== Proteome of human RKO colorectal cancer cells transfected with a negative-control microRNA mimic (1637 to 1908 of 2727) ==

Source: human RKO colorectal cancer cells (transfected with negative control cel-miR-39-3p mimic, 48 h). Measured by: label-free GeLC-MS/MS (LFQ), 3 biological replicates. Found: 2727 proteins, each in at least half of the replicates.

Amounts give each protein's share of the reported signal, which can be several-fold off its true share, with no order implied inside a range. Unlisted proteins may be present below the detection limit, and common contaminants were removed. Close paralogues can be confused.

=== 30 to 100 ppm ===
ATP-binding cassette sub-family D member 3 (ABCD3) [P28288]; ATP-binding cassette sub-family F member 3 (ABCF3) [Q9NUQ8]; Putative protein-lysine deacylase ABHD14B (ABHD14B) [Q96IU4]; Costars family protein ABRACL (ABRACL) [Q9P1F3]; Complex I assembly factor ACAD9, mitochondrial (ACAD9) [Q9H845]; Golgi resident protein GCP60 (ACBD3) [Q9H3P7]; Beta-centractin (ACTR1B) [P42025]; Adhesion G protein-coupled receptor E5 (ADGRE5/ADGRE2) [P48960]; Acireductone dioxygenase (ADI1) [Q9BV57]; Afadin (AFDN) [P55196]; Protein argonaute-2 (AGO2/AGO3) [Q9UKV8]; Ferroptosis suppressor protein 1 (AIFM2) [Q9BRQ8]; GTP:AMP phosphotransferase AK3, mitochondrial (AK3) [Q9UIJ7]; CD166 antigen (ALCAM) [Q13740]; Aldehyde dehydrogenase family 3 member A2 (ALDH3A2/ALDH3B1) [P51648]; AMP deaminase 2 (AMPD2) [Q01433]; Ankyrin repeat and LEM domain-containing protein 2 (ANKLE2) [Q86XL3]; AP-2 complex subunit mu (AP2M1) [Q96CW1].
DCC-interacting protein 13-alpha (APPL1) [Q9UKG1]; RNA helicase aquarius (AQR) [O60306]; Rho guanine nucleotide exchange factor 7 (ARHGEF7/ARHGEF6) [Q14155]; Beta-arrestin-2 (ARRB2) [P32121]; Outer mitochondrial transmembrane helix translocase (ATAD1) [Q8NBU5]; ATPase family AAA domain-containing protein 3B (ATAD3B) [Q5T9A4]; V-type proton ATPase subunit D (ATP6V1D) [Q9Y5K8]; Ataxin-2 (ATXN2) [Q99700]; Pre-mRNA-splicing factor SPF27 (BCAS2) [O75934]; Protein bicaudal D homolog 2 (BICD2) [Q8TD16]; 3'(2'),5'-bisphosphate nucleotidase 1 (BPNT1) [O95861]; Bromodomain-containing protein 4 (BRD4) [O60885]; BRO1 domain-containing protein BROX (BROX) [Q5VW32]; Bone marrow stromal antigen 2 (BST2) [Q10589]; Transcription factor BTF3 homolog 4 (BTF3L4) [Q96K17]; Caldesmon (CALD1) [Q05682]; Calcium-regulated heat-stable protein 1 (CARHSP1) [Q9Y2V2]; Caspase-3 (CASP3) [P42574].
Core-binding factor subunit beta (CBFB) [Q13951]; Chromobox protein homolog 1 (CBX1) [P83916]; CD81 antigen (CD81) [P60033]; Parafibromin (CDC73) [Q6P1J9]; CUB domain-containing protein 1 (CDCP1) [Q9H5V8]; Cyclin-dependent kinase 11B (CDK11B/CDK11A) [P21127]; Cyclin-dependent kinase 4 (CDK4/CDK15/CDK14) [P11802]; Ceramide synthase 2 (CERS2) [Q96G23]; Cofilin-2 (CFL2) [Q9Y281]; Calcineurin B homologous protein 1 (CHP1) [Q99653]; C-type lectin domain family 11 member A (CLEC11A) [Q9Y240]; Clathrin light chain B (CLTB) [P09497]; N-acylneuraminate cytidylyltransferase (CMAS) [Q8NFW8]; Carboxymethylenebutenolidase homolog (CMBL) [Q96DG6]; Protein CMSS1 (CMSS1) [Q9BQ75]; CCR4-NOT transcription complex subunit 9 (CNOT9) [Q92600]; Bifunctional coenzyme A synthase (COASY) [Q13057]; Catechol O-methyltransferase (COMT) [P21964].
Cleavage stimulation factor subunit 3 (CSTF3) [Q12996]; Cathepsin Z (CTSZ) [Q9UBR2]; Cullin-4A (CUL4A) [Q13619]; DDB1- and CUL4-associated factor 7 (DCAF7) [P61962]; Deoxycytidine kinase (DCK) [P27707]; Dynactin subunit 4 (DCTN4) [Q9UJW0]; DCN1-like protein 5 (DCUN1D5/DCUN1D4) [Q9BTE7]; Probable ATP-dependent RNA helicase DDX20 (DDX20) [Q9UHI6]; ATP-dependent RNA helicase DHX29 (DHX29) [Q7Z478]; Dynein axonemal assembly factor 5 (DNAAF5) [Q86Y56]; Desmoglein-2 (DSG2) [Q14126]; Dual specificity protein phosphatase 12 (DUSP12) [Q9UNI6]; Enoyl-CoA delta isomerase 2 (ECI2) [O75521]; Eukaryotic translation initiation factor 1 (EIF1/EIF1B) [P41567]; Translation initiation factor eIF2B subunit delta (EIF2B4) [Q9UI10]; Elongator complex protein 2 (ELP2) [Q6IA86]; Elongator complex protein 3 (ELP3) [Q9H9T3]; ER membrane protein complex subunit 1 (EMC1) [Q8N766].
ER membrane protein complex subunit 2 (EMC2) [Q15006]; Exosome complex component RRP46 (EXOSC5) [Q9NQT4]; Exosome complex component RRP43 (EXOSC8) [Q96B26]; Fumarylacetoacetase (FAH) [P16930]; Protein FAM136A (FAM136A) [Q96C01]; Protein FAM3C (FAM3C) [Q92520]; Pre-mRNA 3'-end-processing factor FIP1 (FIP1L1) [Q6UN15]; Peptidyl-prolyl cis-trans isomerase FKBP10 (FKBP10) [Q96AY3]; Peptidyl-prolyl cis-trans isomerase FKBP8 (FKBP8) [Q14318]; Fibronectin (FN1) [P02751]; Fos-related antigen 1 (FOSL1) [P15407]; H/ACA ribonucleoprotein complex subunit 1 (GAR1) [Q9NY12]; Glutamate--cysteine ligase regulatory subunit (GCLM) [P48507]; Golgin subfamily B member 1 (GOLGB1/CGAS) [Q14789]; Glutathione S-transferase Mu 3 (GSTM3) [P21266]; GTP-binding protein 1 (GTPBP1) [O00178]; Porphobilinogen deaminase (HMBS) [P08397]; Non-histone chromosomal protein HMG-17 (HMGN2/HMGN3) [P05204].
High mobility group nucleosome-binding domain-containing protein 5 (HMGN5) [P82970]; 4-hydroxyphenylpyruvate dioxygenase-like protein (HPDL) [Q96IR7]; Cation-independent mannose-6-phosphate receptor (IGF2R) [P11717]; Integrin-linked kinase-associated serine/threonine phosphatase 2C (ILKAP) [Q9H0C8]; Importin-8 (IPO8) [O15397]; Pre-mRNA-splicing factor ISY1 homolog (ISY1) [Q9ULR0]; Inosine triphosphate pyrophosphatase (ITPA) [Q9BY32]; Isovaleryl-CoA dehydrogenase, mitochondrial (IVD) [P26440]; Influenza virus NS1A-binding protein (IVNS1ABP) [Q9Y6Y0]; Bifunctional arginine demethylase and lysyl-hydroxylase JMJD6 (JMJD6) [Q6NYC1]; Lysine-specific histone demethylase 1A (KDM1A) [O60341]; Kinesin-like protein KIF23 (KIF23) [Q02241]; Chromosome-associated kinesin KIF4A (KIF4A/KIF4B/KIF6) [O95239]; Kinesin light chain 1 (KLC1) [Q07866]; GTPase KRas (KRAS/NRAS) [P01116]; Endoribonuclease LACTB2 (LACTB2) [Q53H82]; Ragulator complex protein LAMTOR1 (LAMTOR1) [Q6IAA8]; Leucine--tRNA ligase, mitochondrial (LARS2) [Q15031].
DNA ligase 1 (LIG1) [P18858]; Protein lin-7 homolog C (LIN7C/LIN7A/LIN7B) [Q9NUP9]; Lysophosphatidylcholine acyltransferase 1 (LPCAT1) [Q8NF37]; Lipoma-preferred partner (LPP) [Q93052]; Large subunit GTPase 1 homolog (LSG1) [Q9H089]; Protein LSM14 homolog A (LSM14A) [Q8ND56]; U6 snRNA-associated Sm-like protein LSm3 (LSM3) [P62310]; U6 snRNA-associated Sm-like protein LSm4 (LSM4) [Q9Y4Z0]; U6 snRNA-associated Sm-like protein LSm6 (LSM6) [P62312]; Putative RNA-binding protein Luc7-like 1 (LUC7L) [Q9NQ29]; Tyrosine-protein kinase Lyn (LYN/HCK/LCK) [P07948]; Melanoma-associated antigen D2 (MAGED2/TRO) [Q9UNF1]; Microtubule-associated protein 1S (MAP1S) [Q66K74]; Mitogen-activated protein kinase kinase kinase kinase 4 (MAP4K4) [O95819]; Mitogen-activated protein kinase 3 (MAPK3/MAPK6) [P27361]; MARCKS-related protein (MARCKSL1) [P49006]; Membrane-bound acylglycerophosphatidylinositol O-acyltransferase MBOAT7 (MBOAT7) [Q96N66]; Mediator of DNA damage checkpoint protein 1 (MDC1) [Q14676].
Midkine (MDK) [P21741]; N(6)-adenosine-methyltransferase catalytic subunit METTL3 (METTL3) [Q86U44]; Microfibrillar-associated protein 1 (MFAP1) [P55081]; Mixed lineage kinase domain-like protein (MLKL) [Q8NB16]; Methylthioribose-1-phosphate isomerase (MRI1) [Q9BV20]; Large ribosomal subunit protein bL28m (MRPL28) [Q13084]; Large ribosomal subunit protein uL4m (MRPL4) [Q9BYD3]; Small ribosomal subunit protein mS40 (MRPS18B) [Q9Y676]; Small ribosomal subunit protein mS31 (MRPS31) [Q92665]; Small ribosomal subunit protein mS35 (MRPS35) [P82673]; Poly(A) RNA polymerase, mitochondrial (MTPAP) [Q9NVV4]; Myeloid-derived growth factor (MYDGF) [Q969H8]; Myosin-14 (MYH14) [Q7Z406]; N-alpha-acetyltransferase 25, NatB auxiliary subunit (NAA25) [Q14CX7]; N-acetyl-D-glucosamine kinase (NAGK) [Q9UJ70]; Gamma-soluble NSF attachment protein (NAPG) [Q99747]; BOS complex subunit NCLN (NCLN) [Q969V3]; NADH dehydrogenase [ubiquinone] 1 alpha subcomplex subunit 10, mitochondrial (NDUFA10) [O95299].
NADH dehydrogenase [ubiquinone] 1 alpha subcomplex subunit 13 (NDUFA13) [Q9P0J0]; NADH dehydrogenase [ubiquinone] 1 alpha subcomplex subunit 9, mitochondrial (NDUFA9) [Q16795]; NADH dehydrogenase [ubiquinone] 1 beta subcomplex subunit 11, mitochondrial (NDUFB11) [Q9NX14]; Cysteine desulfurase (NFS1) [Q9Y697]; H/ACA ribonucleoprotein complex subunit 2 (NHP2) [Q9NX24]; Protein NipSnap homolog 1 (NIPSNAP1) [Q9BPW8]; NF-kappa-B-repressing factor (NKRF) [O15226]; 60S ribosomal export protein NMD3 (NMD3) [Q96D46]; Nucleolar protein 10 (NOL10) [Q9BSC4]; Nucleolar protein 11 (NOL11) [Q9H8H0]; NudC domain-containing protein 2 (NUDCD2) [Q8WVJ2]; Acyl-coenzyme A diphosphatase NUDT19 (NUDT19) [A8MXV4]; Nucleoporin Nup37 (NUP37) [Q8NFH4]; Nucleoporin Nup43 (NUP43) [Q8NFH3]; Nuclear pore complex protein Nup88 (NUP88) [Q99567]; 2-oxoglutarate dehydrogenase complex component E1 (OGDH/OGDHL) [Q02218]; Prolyl 4-hydroxylase subunit alpha-2 (P4HA2) [O15460]; Protein PALS2 (PALS2) [Q9NZW5].
Poly(A) polymerase alpha (PAPOLA/PAPOLB) [P51003]; Poly(A)-specific ribonuclease PARN (PARN) [O95453]; Protein PBDC1 (PBDC1) [Q9BVG4]; Phosphoenolpyruvate carboxykinase [GTP], mitochondrial (PCK2/PCK1) [Q16822]; Pericentriolar material 1 protein (PCM1) [Q15154]; Protein pelota homolog (PELO) [Q9BRX2]; Proline-, glutamic acid- and leucine-rich protein 1 (PELP1) [Q8IZL8]; Profilin-2 (PFN2) [P35080]; Glycerol-3-phosphate phosphatase (PGP) [A6NDG6]; 1-phosphatidylinositol 4,5-bisphosphate phosphodiesterase beta-3 (PLCB3) [Q01970]; Plastin-1 (PLS1) [Q14651]; Xaa-Arg dipeptidase (PM20D2) [Q8IYS1]; DNA polymerase epsilon subunit 3 (POLE3) [Q9NRF9]; DNA-directed RNA polymerase II subunit RPB1 (POLR2A) [P24928]; DNA-directed RNA polymerases I, II, and III subunit RPABC3 (POLR2H) [P52434]; Serum paraoxonase/arylesterase 2 (PON2) [Q15165]; Peptidyl-prolyl cis-trans isomerase-like 4 (PPIL4) [Q8WUA2]; Serine/threonine-protein phosphatase 2A 65 kDa regulatory subunit A beta isoform (PPP2R1B) [P30154].
Serine/threonine-protein phosphatase 4 regulatory subunit 3A (PPP4R3A/PPP4R3B) [Q6IN85]; Prolyl endopeptidase-like (PREPL) [Q4J6C6]; Pre-mRNA-splicing factor 38A (PRPF38A) [Q8NAV1]; Protein PRRC1 (PRRC1) [Q96M27]; Prosaposin (PSAP) [P07602]; 26S proteasome non-ATPase regulatory subunit 10 (PSMD10) [O75832]; Proteasome inhibitor PI31 subunit (PSMF1) [Q92530]; Proteasome assembly chaperone 1 (PSMG1) [O95456]; Small ribosomal subunit protein mS39 (PTCD3) [Q96EY7]; Peptidyl-tRNA hydrolase 2, mitochondrial (PTRH2) [Q9Y3E5]; Queuosine 5'-phosphate N-glycosylase/hydrolase (QNG1) [Q5T6V5]; Rab3 GTPase-activating protein non-catalytic subunit (RAB3GAP2) [Q9H2M9]; Ras-related protein Rab-8A (RAB8A/RAB3B/RAB3C) [P61006]; Geranylgeranyl transferase type-2 subunit beta (RABGGTB) [P53611]; Rab-like protein 6 (RABL6) [Q3YEC7]; Rac GTPase-activating protein 1 (RACGAP1) [Q9H0H5]; Double-strand-break repair protein rad21 homolog (RAD21/RAD21L1) [O60216]; Ribonucleoprotein PTB-binding 1 (RAVER1) [Q8IY67].
Pre-mRNA-splicing factor RBM22 (RBM22) [Q9NW64]; RNA-binding protein 26 (RBM26) [Q5T8P6]; RNA-binding protein 33 (RBM33) [Q96EV2]; Reticulocalbin-2 (RCN2) [Q14257]; Retinol dehydrogenase 11 (RDH11) [Q8TC12]; Transcription factor p65 (RELA) [Q04206]; Replication factor C subunit 2 (RFC2) [P35250]; GTP-binding protein Rheb (RHEB) [Q15382]; Rho-related GTP-binding protein RhoG (RHOG/RHOJ/RHOQ) [P84095]; Ribosomal oxygenase 2 (RIOX2) [Q8IUF8]; E3 ubiquitin-protein ligase RING2 (RNF2) [Q99496]; E3 ubiquitin-protein ligase BRE1A (RNF20) [Q5VTR2]; mRNA cap guanine-N(7) methyltransferase (RNMT) [O43148]; Ras suppressor protein 1 (RSU1) [Q15404]; Replication termination factor 2 (RTF2) [Q9BY42]; Protein S100-A10 (S100A10) [P60903]; N-terminal kinase-like protein (SCYL1) [Q96KG9]; SCY1-like protein 2 (SCYL2) [Q6P3W7].
Succinate dehydrogenase [ubiquinone] iron-sulfur subunit, mitochondrial (SDHB) [P21912]; Septin-10 (SEPTIN10) [Q9P0V9]; Serpin B8 (SERPINB8) [P50452]; Splicing factor 3B subunit 6 (SF3B6) [Q9Y3B4]; Monocarboxylate transporter 4 (SLC16A3) [O15427]; Long-chain fatty acid transport protein 4 (SLC27A4) [Q6P1M0]; Kanadaptin (SLC4A1AP) [Q9BWU0]; Small acidic protein (SMAP) [O00193]; Serine/threonine-protein kinase SMG1 (SMG1) [Q96Q15]; E3 ubiquitin-protein ligase SMURF2 (SMURF2) [Q9HAU4]; U1 small nuclear ribonucleoprotein C (SNRPC) [P09234]; Sorting nexin-5 (SNX5) [Q9Y5X3]; Spermatid perinuclear RNA-binding protein (STRBP) [Q96SI9]; Striatin-3 (STRN3/STRN4) [Q13033]; Dolichyl-diphosphooligosaccharide--protein glycosyltransferase subunit STT3A (STT3A) [P46977]; Syntaxin-binding protein 1 (STXBP1) [P61764]; Succinate--CoA ligase [GDP-forming] subunit beta, mitochondrial (SUCLG2) [Q96I99]; Polycomb protein SUZ12 (SUZ12) [Q15022].
Symplekin (SYMPK) [Q92797]; Translational activator of cytochrome c oxidase 1 (TACO1) [Q9BSH4]; F-box-like/WD repeat-containing protein TBL1XR1 (TBL1XR1/TBL1Y) [Q9BZK7]; Transducin beta-like protein 2 (TBL2) [Q9Y4P3]; Ribosome quality control complex subunit TCF25 (TCF25) [Q9BQ70]; Telomere length regulation protein TEL2 homolog (TELO2) [Q9Y4R8]; Dimethyladenosine transferase 2, mitochondrial (TFB2M) [Q9H5Q4]; THUMP domain-containing protein 1 (THUMPD1) [Q9NXG2]; Mitochondrial import inner membrane translocase subunit TIM44 (TIMM44) [O43615]; TIP41-like protein (TIPRL) [O75663]; Triokinase/FMN cyclase (TKFC) [Q3LXA3]; Transmembrane 9 superfamily member 4 (TM9SF4) [Q92544]; Calcium load-activated calcium channel (TMCO1) [Q9UM00]; Transmembrane protein 214 (TMEM214) [Q6NUQ4]; DNA topoisomerase 2-beta (TOP2B) [Q02880]; Tripeptidyl-peptidase 1 (TPP1) [O14773]; Pachytene checkpoint protein 2 homolog (TRIP13) [Q15645]; Translin-associated protein X (TSNAX) [Q99598].
Tetratricopeptide repeat protein 1 (TTC1) [Q99614]; NEDD8-activating enzyme E1 catalytic subunit (UBA3) [Q8TBC4]; (E3-independent) E2 ubiquitin-conjugating enzyme (UBE2O) [Q9C0C9]; Ubiquitin-conjugating enzyme E2 S (UBE2S) [Q16763]; Ubiquitin-like domain-containing CTD phosphatase 1 (UBLCP1) [Q8WVY7]; Cytochrome b-c1 complex subunit 6, mitochondrial (UQCRH) [P07919]; U3 small nucleolar RNA-associated protein 15 homolog (UTP15) [Q8TED0]; U3 small nucleolar RNA-associated protein 6 homolog (UTP6) [Q9NYH9]; Actin nucleation-promoting factor WASL (WASL) [O00401]; WD repeat and HMG-box DNA-binding protein 1 (WDHD1) [O75717]; WD repeat-containing protein 18 (WDR18) [Q9BV38]; WD repeat-containing protein 46 (WDR46) [O15213]; WD repeat-containing protein 55 (WDR55) [Q9H6Y2]; Pre-mRNA-splicing factor SYF1 (XAB2) [Q9HCS7]; Transcriptional coactivator YAP1 (YAP1) [P46937]; Tyrosine-protein kinase Yes (YES1) [P07947]; Synaptobrevin homolog YKT6 (YKT6) [O15498]; YLP motif-containing protein 1 (YLPM1) [P49750].
ATP-dependent zinc metalloprotease YME1L1 (YME1L1) [Q96TA2]; Zinc finger protein ZPR1 (ZPR1) [O75312].